**Brugia malayi Bm12956 (Bm12956) [A0A0K0IWE1]**

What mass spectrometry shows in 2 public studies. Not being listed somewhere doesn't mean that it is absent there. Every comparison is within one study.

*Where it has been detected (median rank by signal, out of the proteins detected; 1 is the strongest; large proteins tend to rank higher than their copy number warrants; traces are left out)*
- microfilariae (Brugia malayi with Wolbachia endosymbiont of Brugia malayi) — #200 of 1200 (1 study)
- adult female worm (Brugia malayi with Wolbachia endosymbiont of Brugia malayi) — #310 of 670 (1 study)
- adult male worm (Brugia malayi with Wolbachia endosymbiont of Brugia malayi) — #410 of 700 (1 study)

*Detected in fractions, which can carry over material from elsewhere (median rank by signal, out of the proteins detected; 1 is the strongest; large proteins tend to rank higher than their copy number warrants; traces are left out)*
- adult female worm, membranes (Brugia malayi with Wolbachia endosymbiont of Brugia malayi) — #100 of 630 (1 study)